**PPP2R5D Serine/threonine-protein phosphatase 2A 56 kDa regulatory subunit, Macaca fascicularis [A0A2K5X0R2]**

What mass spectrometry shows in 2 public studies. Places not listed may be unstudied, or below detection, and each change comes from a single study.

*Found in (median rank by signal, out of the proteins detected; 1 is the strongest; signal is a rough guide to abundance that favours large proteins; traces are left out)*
cerebral cortex	rank 920 of 5300 (1 study)
spinal cord	rank 1000 of 5200 (1 study)

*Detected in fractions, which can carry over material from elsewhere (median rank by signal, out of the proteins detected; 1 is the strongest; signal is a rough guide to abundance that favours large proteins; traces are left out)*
cerebral cortex, synaptosomes	rank 1900 of 7900 (1 study)